Neurospora crassa Alpha-1,2-mannosyltransferase Kre5 (NCU05680)

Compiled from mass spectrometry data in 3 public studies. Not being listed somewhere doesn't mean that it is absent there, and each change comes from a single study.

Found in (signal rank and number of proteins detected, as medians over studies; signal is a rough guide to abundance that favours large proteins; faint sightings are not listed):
- cultured cells | no. 940 of 3200 (2 studies, 910 to 980)
- mycelium | no. 1000 of 3600 (1 study)
- conidia | no. 2100 of 3600 (1 study)